## Protein content of the whole mouse brain at postnatal day 10 (1 to 415 of 3739)

Whole brains of wild-type male mice were collected ten days after birth, while myelination and synapse formation are under way, and their proteins were measured by label-free data-independent mass spectrometry. These animals were the wild-type controls for a study of THOC2, a core subunit of the TREX complex, which couples transcription to mRNA export.

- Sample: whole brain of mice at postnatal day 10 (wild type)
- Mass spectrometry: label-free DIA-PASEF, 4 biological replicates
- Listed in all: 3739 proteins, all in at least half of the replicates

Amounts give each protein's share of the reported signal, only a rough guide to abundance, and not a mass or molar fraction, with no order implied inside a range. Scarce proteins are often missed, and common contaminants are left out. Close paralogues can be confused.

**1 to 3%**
- Actin, cytoplasmic 1 (Actb/Actg1)
- Sodium/potassium-transporting ATPase subunit alpha-2 (Atp1a2)
- ATP synthase F(1) complex subunit alpha, mitochondrial (Atp5f1a)
- Calmodulin-1 (Calm1/Calm2/Calm3)
- Creatine kinase B-type (Ckb)
- Alpha-enolase (Eno1)
- Histone H2B type 1-F/J/L (H2bc7/H2bc14/H2bc3/…)
- Histone H4 (H4c1)
- Hemoglobin subunit alpha (Hba)
- Myelin basic protein (Mbp)
- Myelin proteolipid protein (Plp1)
- Tubulin alpha-1A chain (Tuba1a)
- Tubulin beta-4B chain (Tubb4b)

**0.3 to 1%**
- Aconitate hydratase, mitochondrial (Aco2)
- Fructose-bisphosphate aldolase A (Aldoa)
- ADP-ribosylation factor 3 (Arf3/Arf1)
- Sodium/potassium-transporting ATPase subunit alpha-3 (Atp1a3)
- ATP synthase F(1) complex catalytic subunit beta, mitochondrial (Atp5f1b)
- Calbindin (Calb1)
- Calcium/calmodulin-dependent protein kinase type II subunit alpha (Camk2a)
- Cofilin-1 (Cfl1)
- Citrate synthase, mitochondrial (Cs)
- Dihydropyrimidinase-related protein 2 (Dpysl2)
- Glyceraldehyde-3-phosphate dehydrogenase (Gapdh)
- Aspartate aminotransferase, mitochondrial (Got2)
- Histone H2A type 1-B (H2ac4/H2ac6/H2ac7/…)
- Hemoglobin subunit beta-1 (Hbb-b1)
- Heat shock protein HSP 90-beta (Hsp90ab1)
- Heat shock cognate 71 kDa protein (Hspa8)
- L-lactate dehydrogenase B chain (Ldhb)
- Malate dehydrogenase, cytoplasmic (Mdh1)
- Malate dehydrogenase, mitochondrial (Mdh2)
- Phosphatidylethanolamine-binding protein 1 (Pebp1)
- Phosphoglycerate kinase 1 (Pgk1)
- Pyruvate kinase PKM (Pkm)
- Peptidyl-prolyl cis-trans isomerase A (Ppia)
- Peroxiredoxin-2 (Prdx2)
- ADP/ATP translocase 1 (Slc25a4)
- ADP/ATP translocase 2 (Slc25a5)
- Thy-1 membrane glycoprotein (Thy1)
- Tubulin alpha-4A chain (Tuba4a)
- Tubulin beta-2A chain (Tubb2a)
- Tubulin beta-4A chain (Tubb4a)
- Polyubiquitin-B (Ubb/Ubc/Rps27a/…)
- Visinin-like protein 1 (Vsnl1)
- 14-3-3 protein beta/alpha (Ywhab)
- 14-3-3 protein zeta/delta (Ywhaz)

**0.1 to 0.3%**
- Cytosolic acyl coenzyme A thioester hydrolase (Acot7)
- Albumin (Alb)
- Fructose-bisphosphate aldolase C (Aldoc)
- AP-2 complex subunit alpha-1 (Ap2a1)
- Rho GDP-dissociation inhibitor 1 (Arhgdia)
- Sodium/potassium-transporting ATPase subunit beta-1 (Atp1b1)
- Sarcoplasmic/endoplasmic reticulum calcium ATPase 2 (Atp2a2)
- Plasma membrane calcium-transporting ATPase 1 (Atp2b1)
- Plasma membrane calcium-transporting ATPase 2 (Atp2b2)
- ATP synthase F(1) complex subunit gamma, mitochondrial (Atp5f1c)
- ATP synthase F(0) complex subunit e, mitochondrial (Atp5me)
- ATP synthase F(0) complex subunit f, mitochondrial (Atp5mf)
- V-type proton ATPase 116 kDa subunit a 1 (Atp6v0a1)
- V-type proton ATPase subunit d 1 (Atp6v0d1)
- V-type proton ATPase catalytic subunit A (Atp6v1a)
- V-type proton ATPase subunit B, brain isoform (Atp6v1b2)
- ATP synthase mitochondrial F1 complex assembly factor 1 (Atpaf1)
- Brain acid soluble protein 1 (Basp1)
- D-beta-hydroxybutyrate dehydrogenase, mitochondrial (Bdh1)
- Calretinin (Calb2)
- Calcium/calmodulin-dependent protein kinase type II subunit beta (Camk2b)
- Creatine kinase U-type, mitochondrial (Ckmt1)
- Clathrin heavy chain 1 (Cltc)
- Contactin-1 (Cntn1)
- Cytochrome c oxidase subunit 4 isoform 1, mitochondrial (Cox4i1)
- Cytochrome c oxidase subunit 5A, mitochondrial (Cox5a)
- Cytochrome c oxidase subunit 5B, mitochondrial (Cox5b)
- Cytochrome c oxidase subunit 7A2, mitochondrial (Cox7a2)
- Complexin-2 (Cplx2)
- Dihydropyrimidinase-related protein 1 (Crmp1)
- Cytochrome c, somatic (Cycs)
- Acyl-CoA-binding protein (Dbi)
- Dynamin-1 (Dnm1)
- Dihydropyrimidinase-related protein 3 (Dpysl3)
- Elongation factor 1-alpha 1 (Eef1a1)
- Elongation factor 1-alpha 2 (Eef1a2)
- Gamma-enolase (Eno2)
- Fatty acid-binding protein 5 (Fabp5)
- Peptidyl-prolyl cis-trans isomerase FKBP1A (Fkbp1a)
- Rab GDP dissociation inhibitor alpha (Gdi1)
- Rab GDP dissociation inhibitor beta (Gdi2)
- Glutamate dehydrogenase 1, mitochondrial (Glud1)
- Guanine nucleotide-binding protein G(o) subunit alpha (Gnao1)
- Guanine nucleotide-binding protein G(I)/G(S)/G(O) subunit gamma-2 (Gng2)
- Aspartate aminotransferase, cytoplasmic (Got1)
- Glucose-6-phosphate isomerase (Gpi)
- Histone H1.3 (H1-3)
- Histone H3.1 (H3c1)
- Hexokinase-2 (Hk2)
- Heterogeneous nuclear ribonucleoproteins A2/B1 (Hnrnpa2b1)
- Heat shock 70 kDa protein 4 (Hspa4)
- Endoplasmic reticulum chaperone BiP (Hspa5)
- 60 kDa heat shock protein, mitochondrial (Hspd1)
- Alpha-internexin (Ina)
- L-lactate dehydrogenase A chain (Ldha)
- Microtubule-associated protein 1A (Map1a)
- Microtubule-associated protein 1B (Map1b)
- Microtubule-associated protein 2 (Map2)
- Neural cell adhesion molecule 1 (Ncam1)
- Protein NDRG2 (Ndrg2)
- Cytochrome c oxidase subunit NDUFA4 (Ndufa4)
- NADH dehydrogenase [ubiquinone] iron-sulfur protein 3, mitochondrial (Ndufs3)
- Neurofilament light polypeptide (Nefl)
- Neurofilament medium polypeptide (Nefm)
- Nucleoside diphosphate kinase A (Nme1)
- Vesicle-fusing ATPase (Nsf)
- Oxysterol-binding protein-related protein 5 (Osbpl5)
- Succinyl-CoA:3-ketoacid coenzyme A transferase 1, mitochondrial (Oxct1)
- Protein kinase C and casein kinase substrate in neurons protein 1 (Pacsin1)
- Platelet-activating factor acetylhydrolase IB subunit alpha2 (Pafah1b2)
- Profilin-1 (Pfn1)
- Phosphoglycerate mutase 1 (Pgam1)
- Protein phosphatase 3 catalytic subunit alpha (Ppp3ca)
- Calcineurin subunit B type 1 (Ppp3r1)
- Peroxiredoxin-1 (Prdx1)
- Peroxiredoxin-5, mitochondrial (Prdx5)
- Ras-related protein Rab-1A (Rab1a)
- Endophilin-A1 (Sh3gl2)
- NAD-dependent protein deacetylase sirtuin-2 (Sirt2)
- Solute carrier family 25 member 3 (Slc25a3)
- Electrogenic sodium bicarbonate cotransporter 1 (Slc4a4)
- Clathrin coat assembly protein AP180 (Snap91)
- Alpha-synuclein (Snca)
- Superoxide dismutase [Mn], mitochondrial (Sod2)
- Spectrin alpha chain, non-erythrocytic 1 (Sptan1)
- Spectrin beta chain, non-erythrocytic 1 (Sptbn1)
- Syntaxin-1B (Stx1b)
- Syntaxin-binding protein 1 (Stxbp1)
- Synapsin-2 (Syn2)
- Synaptotagmin-1 (Syt1)
- Triosephosphate isomerase (Tpi1)
- Tubulin beta-3 chain (Tubb3)
- Tubulin beta-5 chain (Tubb5)
- Tubulin beta-6 chain (Tubb6)
- Ubiquitin carboxyl-terminal hydrolase isozyme L1 (Uchl1)
- Cytochrome b-c1 complex subunit 1, mitochondrial (Uqcrc1)
- Cytochrome b-c1 complex subunit 2, mitochondrial (Uqcrc2)
- Transitional endoplasmic reticulum ATPase (Vcp)
- Non-selective voltage-gated ion channel VDAC1 (Vdac1)
- Non-selective voltage-gated ion channel VDAC2 (Vdac2)
- 14-3-3 protein gamma (Ywhag)
- 14-3-3 protein theta (Ywhaq)

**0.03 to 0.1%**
- 4-aminobutyrate aminotransferase, mitochondrial (Abat)
- Active breakpoint cluster region-related protein (Abr)
- Acetyl-CoA acetyltransferase, mitochondrial (Acat1)
- Alpha-actinin-1 (Actn1)
- Actin-related protein 2 (Actr2)
- Actin-related protein 3 (Actr3)
- Activator of 90 kDa heat shock protein ATPase homolog 1 (Ahsa1)
- Adenylate kinase isoenzyme 1 (Ak1)
- Succinate-semialdehyde dehydrogenase, mitochondrial (Aldh5a1)
- Amphiphysin (Amph)
- Ankyrin-2 (Ank2)
- Acidic leucine-rich nuclear phosphoprotein 32 family member A (Anp32a)
- Annexin A5 (Anxa5)
- Annexin A6 (Anxa6)
- AP-1 complex subunit beta-1 (Ap1b1)
- AP-2 complex subunit alpha-2 (Ap2a2)
- AP-2 complex subunit beta (Ap2b1)
- AP-2 complex subunit mu (Ap2m1)
- AP-2 complex subunit sigma (Ap2s1)
- Apolipoprotein A-I (Apoa1)
- Actin-related protein 2/3 complex subunit 2 (Arpc2)
- Actin-related protein 2/3 complex subunit 4 (Arpc4)
- Sodium/potassium-transporting ATPase subunit alpha-1 (Atp1a1)
- Sodium/potassium-transporting ATPase subunit beta-2 (Atp1b2)
- Plasma membrane calcium-transporting ATPase 4 (Atp2b4)
- ATP synthase F(1) complex subunit delta, mitochondrial (Atp5f1d)
- ATP synthase F(0) complex subunit g, mitochondrial (Atp5mg)
- ATP synthase peripheral stalk subunit F6, mitochondrial (Atp5pf)
- ATP synthase peripheral stalk subunit OSCP, mitochondrial (Atp5po)
- V-type proton ATPase subunit C 1 (Atp6v1c1)
- V-type proton ATPase subunit E 1 (Atp6v1e1)
- V-type proton ATPase subunit F (Atp6v1f)
- V-type proton ATPase subunit H (Atp6v1h)
- BAR/IMD domain-containing adapter protein 2 (Baiap2)
- Complement component 1 Q subcomponent-binding protein, mitochondrial (C1qbp)
- Carbonic anhydrase 2 (Ca2)
- Cell adhesion molecule 3 (Cadm3)
- Calcium-dependent secretion activator 1 (Cadps)
- CaM kinase-like vesicle-associated protein (Camkv)
- Cullin-associated NEDD8-dissociated protein 1 (Cand1)
- Calnexin (Canx)
- F-actin-capping protein subunit beta (Capzb)
- T-complex protein 1 subunit gamma (Cct3)
- T-complex protein 1 subunit zeta (Cct6a)
- T-complex protein 1 subunit theta (Cct8)
- Leukocyte surface antigen CD47 (Cd47)
- Cell division control protein 42 homolog (Cdc42)
- Cadherin-13 (Cdh13)
- Cell cycle exit and neuronal differentiation protein 1 (Cend1)
- CDGSH iron-sulfur domain-containing protein 1 (Cisd1)
- Clusterin (Clu)
- UMP-CMP kinase (Cmpk1)
- CB1 cannabinoid receptor-interacting protein 1 (Cnrip1)
- Coronin-1A (Coro1a)
- Cysteine-rich protein 2 (Crip2)
- Ketimine reductase mu-crystallin (Crym)
- Serine/threonine-protein kinase DCLK1 (Dclk1)
- N(G),N(G)-dimethylarginine dimethylaminohydrolase 1 (Ddah1)
- Putative hydrolase DDAH2 (Ddah2)
- Probable ATP-dependent RNA helicase DDX17 (Ddx17)
- Probable ATP-dependent RNA helicase DDX5 (Ddx5)
- GTP-binding protein Di-Ras2 (Diras2)
- Dihydrolipoyllysine-residue acetyltransferase component of pyruvate dehydrogenase complex, mitochondrial (Dlat)
- Dihydrolipoyllysine-residue succinyltransferase component of 2-oxoglutarate dehydrogenase complex, mitochondrial (Dlst)
- Auxilin (Dnajc6)
- Dynamin-3 (Dnm3)
- Dihydropyrimidinase-related protein 4 (Dpysl4)
- Dihydropyrimidinase-related protein 5 (Dpysl5)
- Destrin (Dstn)
- Cytoplasmic dynein 1 heavy chain 1 (Dync1h1)
- Elongation factor 1-gamma (Eef1g)
- Elongation factor 2 (Eef2)
- EF-hand domain-containing protein D2 (Efhd2)
- Eukaryotic initiation factor 4A-I (Eif4a1)
- Eukaryotic translation initiation factor 5A-1 (Eif5a)
- Band 4.1-like protein 3 (Epb41l3)
- Fatty acid-binding protein, brain (Fabp7)
- Fibrinogen gamma chain (Fgg)
- Fumarate hydratase, mitochondrial (Fh)
- Fascin (Fscn1)
- Lactoylglutathione lyase (Glo1)
- Glutamine synthetase (Glul)
- Guanine nucleotide-binding protein subunit alpha-11 (Gna11)
- Guanine nucleotide-binding protein G(i) subunit alpha-2 (Gnai2)
- Guanine nucleotide-binding protein G(q) subunit alpha (Gnaq)
- Guanine nucleotide-binding protein G(z) subunit alpha (Gnaz)
- Guanine nucleotide-binding protein G(I)/G(S)/G(T) subunit beta-1 (Gnb1)
- Guanine nucleotide-binding protein G(I)/G(S)/G(O) subunit gamma-12 (Gng12)
- Guanine nucleotide-binding protein G(I)/G(S)/G(O) subunit gamma-4 (Gng4)
- Guanine nucleotide-binding protein G(I)/G(S)/G(O) subunit gamma-7 (Gng7)
- Glycerol-3-phosphate dehydrogenase, mitochondrial (Gpd2)
- Neuronal membrane glycoprotein M6-a (Gpm6a)
- Glutathione S-transferase Mu 1 (Gstm1)
- Histone H1.1 (H1-1)
- Histone H1.4 (H1-4)
- Histone H1.5 (H1-5)
- Histone H2A type 2-B (H2ac21)
- Histone H2A.Z (H2az1/H2az2)
- Trifunctional enzyme subunit alpha, mitochondrial (Hadha)
- Adenosine 5'-monophosphoramidase HINT1 (Hint1)
- Hexokinase-1 (Hk1)
- Heterogeneous nuclear ribonucleoprotein A1 (Hnrnpa1)
- Heterogeneous nuclear ribonucleoprotein A3 (Hnrnpa3)
- Heterogeneous nuclear ribonucleoprotein D0 (Hnrnpd)
- Heterogeneous nuclear ribonucleoprotein H (Hnrnph1)
- Heterogeneous nuclear ribonucleoprotein K (Hnrnpk)
- Heterogeneous nuclear ribonucleoprotein U (Hnrnpu)
- Neuron-specific calcium-binding protein hippocalcin (Hpca)
- Hypoxanthine-guanine phosphoribosyltransferase (Hprt1)
- GTPase HRas (Hras)
- Heat shock protein HSP 90-alpha (Hsp90aa1)
- Endoplasmin (Hsp90b1)
- Heat shock 70 kDa protein 12A (Hspa12a)
- Stress-70 protein, mitochondrial (Hspa9)
- 10 kDa heat shock protein, mitochondrial (Hspe1)
- Heat shock protein 105 kDa (Hsph1)
- Isocitrate dehydrogenase [NAD] subunit alpha, mitochondrial (Idh3a)
- MICOS complex subunit Mic60 (Immt)
- Inositol monophosphatase 1 (Impa1)
- Importin subunit beta-1 (Kpnb1)
- GTPase KRas (Kras)
- Leucine-rich repeat-containing protein 47 (Lrrc47)
- Myelin-associated glycoprotein (Mag)
- Amine oxidase [flavin-containing] A (Maoa)
- Microtubule-associated protein 1 light chain 3 beta (Map1lc3b)
- Microtubule-associated protein 4 (Map4)
- Microtubule-associated protein 6 (Map6)
- Mitogen-activated protein kinase 1 (Mapk1)
- Microtubule-associated protein RP/EB family member 3 (Mapre3)
- Microtubule-associated protein tau (Mapt)
- Myristoylated alanine-rich C-kinase substrate (Marcks)
- Matrin-3 (Matr3)
- Macrophage migration inhibitory factor (Mif)
- Myelin-oligodendrocyte glycoprotein (Mog)
- Cytochrome c oxidase subunit 2 (Mtco2)
- Myosin regulatory light chain 12B (Myl12b)
- Alpha-soluble NSF attachment protein (Napa)
- Beta-soluble NSF attachment protein (Napb)
- Gamma-soluble NSF attachment protein (Napg)
- Neurocalcin-delta (Ncald)
- Neurochondrin (Ncdn)
- Protein NDRG3 (Ndrg3)
- NADH dehydrogenase [ubiquinone] 1 alpha subcomplex subunit 10, mitochondrial (Ndufa10)
- NADH dehydrogenase [ubiquinone] 1 alpha subcomplex subunit 13 (Ndufa13)
- NADH dehydrogenase [ubiquinone] 1 alpha subcomplex subunit 3 (Ndufa3)
- NADH dehydrogenase [ubiquinone] 1 alpha subcomplex subunit 9, mitochondrial (Ndufa9)
- NADH dehydrogenase [ubiquinone] 1 beta subcomplex subunit 5, mitochondrial (Ndufb5)
- NADH dehydrogenase [ubiquinone] 1 beta subcomplex subunit 6 (Ndufb6)
- NADH-ubiquinone oxidoreductase 75 kDa subunit, mitochondrial (Ndufs1)
- NADH dehydrogenase [ubiquinone] iron-sulfur protein 2, mitochondrial (Ndufs2)
- NADH dehydrogenase [ubiquinone] iron-sulfur protein 7, mitochondrial (Ndufs7)
- NADH dehydrogenase [ubiquinone] flavoprotein 1, mitochondrial (Ndufv1)
- NADH dehydrogenase [ubiquinone] flavoprotein 2, mitochondrial (Ndufv2)
- Adaptin ear-binding coat-associated protein 1 (Necap1)
- Ubiquitin-like protein NEDD8 (Nedd8)
- Neuronal growth regulator 1 (Negr1)
- Nucleoside diphosphate kinase B (Nme2)
- Puromycin-sensitive aminopeptidase (Npepps)
- Neuroplastin (Nptn)
- Neurotrimin (Ntm)
- 2-oxoglutarate dehydrogenase complex component E1 (Ogdh)
- Ubiquitin thioesterase OTUB1 (Otub1)
- Paralemmin-1 (Palm)
- Parkinson disease protein 7 homolog (Park7)
- Poly(rC)-binding protein 2 (Pcbp2)
- Protein-L-isoaspartate(D-aspartate) O-methyltransferase (Pcmt1)
- Calmodulin regulator protein PCP4 (Pcp4)
- ProSAAS (Pcsk1n)
- Pyruvate dehydrogenase E1 component subunit alpha, somatic form, mitochondrial (Pdha1)
- Pyruvate dehydrogenase E1 component subunit beta, mitochondrial (Pdhb)
- Protein disulfide-isomerase A3 (Pdia3)
- ATP-dependent 6-phosphofructokinase, muscle type (Pfkm)
- ATP-dependent 6-phosphofructokinase, platelet type (Pfkp)
- Membrane-associated progesterone receptor component 1 (Pgrmc1)
- Prohibitin-2 (Phb2)
- Serine/threonine-protein phosphatase 2A catalytic subunit alpha isoform (Ppp2ca)
- Serine/threonine-protein phosphatase 2A 65 kDa regulatory subunit A alpha isoform (Ppp2r1a)
- Thioredoxin-dependent peroxide reductase, mitochondrial (Prdx3)
- Peroxiredoxin-6 (Prdx6)
- cAMP-dependent protein kinase catalytic subunit beta (Prkacb)
- Peroxiredoxin-like 2A (Prxl2a)
- Prosaposin (Psap)
- Phosphoserine aminotransferase (Psat1)
- Serine/threonine-protein phosphatase 2A activator (Ptpa)
- Glycogen phosphorylase, brain form (Pygb)
- Glycogen phosphorylase, muscle form (Pygm)
- Ras-related protein Rab-11B (Rab11b)
- Ras-related protein Rab-14 (Rab14)
- Ras-related protein Rab-2A (Rab2a)
- Ras-related protein Rab-3A (Rab3a)
- Ras-related protein Rab-5A (Rab5a)
- Ras-related protein Rab-6A (Rab6a)
- Ras-related protein Rab-7a (Rab7a)
- Small ribosomal subunit protein RACK1 (Rack1)
- GTP-binding nuclear protein Ran (Ran)
- Ras-related protein Rap-1A (Rap1a)
- Ras-related protein Rap-1b (Rap1b)
- Large ribosomal subunit protein uL5 (Rpl11)
- Large ribosomal subunit protein eL13 (Rpl13)
- Large ribosomal subunit protein eL18 (Rpl18)
- Large ribosomal subunit protein uL15 (Rpl27a)
- Large ribosomal subunit protein uL4 (Rpl4)
- Large ribosomal subunit protein eL8 (Rpl7a)
- Large ribosomal subunit protein uL10 (Rplp0)
- Large ribosomal subunit protein P1 (Rplp1)
- Large ribosomal subunit protein P2 (Rplp2)
- Small ribosomal subunit protein uS15 (Rps13)
- Small ribosomal subunit protein uS11 (Rps14)
- Small ribosomal subunit protein uS9 (Rps16)
- Small ribosomal subunit protein uS13 (Rps18)
- Small ribosomal subunit protein eS25 (Rps25)
- Small ribosomal subunit protein eS28 (Rps28)
- Small ribosomal subunit protein uS3 (Rps3)
- Small ribosomal subunit protein uS4 (Rps9)
- Small ribosomal subunit protein uS2 (Rpsa)
- Reticulon-3 (Rtn3)
- Reticulon-4 (Rtn4)
- Secernin-1 (Scrn1)
- Succinate dehydrogenase [ubiquinone] iron-sulfur subunit, mitochondrial (Sdhb)
- Neuronal-specific septin-3 (Septin3)
- Septin-5 (Septin5)
- Septin-7 (Septin7)
- Sideroflexin-3 (Sfxn3)
- Vesicular glutamate transporter 1 (Slc17a7)
- Excitatory amino acid transporter 2 (Slc1a2)
- Excitatory amino acid transporter 1 (Slc1a3)
- Mitochondrial 2-oxoglutarate/malate carrier protein (Slc25a11)
- Electrogenic aspartate/glutamate antiporter SLC25A12, mitochondrial (Slc25a12)
- Mitochondrial glutamate carrier 1 (Slc25a22)
- Amino acid transporter heavy chain SLC3A2 (Slc3a2)
- Sodium- and chloride-dependent GABA transporter 3 (Slc6a11)
- Synaptosomal-associated protein 25 (Snap25)
- Beta-synuclein (Sncb)
- Superoxide dismutase [Cu-Zn] (Sod1)
- Spindlin-1 (Spin1)
- Spectrin alpha chain, erythrocytic 1 (Spta1)
- Stress-induced-phosphoprotein 1 (Stip1)
- Stathmin (Stmn1)
- Succinate--CoA ligase [ADP-forming] subunit beta, mitochondrial (Sucla2)
- Synaptic vesicle glycoprotein 2A (Sv2a)
- Synapsin-1 (Syn1)
- Synaptogyrin-1 (Syngr1)
- Synaptogyrin-3 (Syngr3)
- Synaptophysin (Syp)
- Transgelin-3 (Tagln3)
- T-complex protein 1 subunit alpha (Tcp1)
- Transketolase (Tkt)
- Tropomyosin alpha-3 chain (Tpm3)
- Tubulin polymerization-promoting protein (Tppp)
- Elongation factor Tu, mitochondrial (Tufm)
- Thioredoxin (Txn)
- Ubiquitin-like modifier-activating enzyme 1 (Uba1)
- Ubiquitin-conjugating enzyme E2 N (Ube2n)
- Ubiquitin-conjugating enzyme E2 variant 1 (Ube2v1)
- Cytochrome b-c1 complex subunit Rieske, mitochondrial (Uqcrfs1)
- Cytochrome b-c1 complex subunit 8 (Uqcrq)
- Ubiquitin carboxyl-terminal hydrolase 5 (Usp5)
- Vesicle-associated membrane protein 2 (Vamp2)
- Vesicle-associated membrane protein-associated protein B (Vapb)
- Synaptic vesicle membrane protein VAT-1 homolog (Vat1)
- Synaptic vesicle membrane protein VAT-1 homolog-like (Vat1l)
- Non-selective voltage-gated ion channel VDAC3 (Vdac3)
- Vacuolar protein sorting-associated protein 35 (Vps35)
- WD repeat-containing protein 1 (Wdr1)
- 14-3-3 protein epsilon (Ywhae)
- 14-3-3 protein eta (Ywhah)

Myelin basic protein and proteolipid protein already rank near the top, reflecting active myelination at this age. Astrocytic Atp1a2, neuronal Camk2a, calbindin and visinin-like protein 1, and many glycolytic and mitochondrial enzymes point to a maturing, energy-demanding tissue. Hemoglobin comes from blood in the unperfused brain.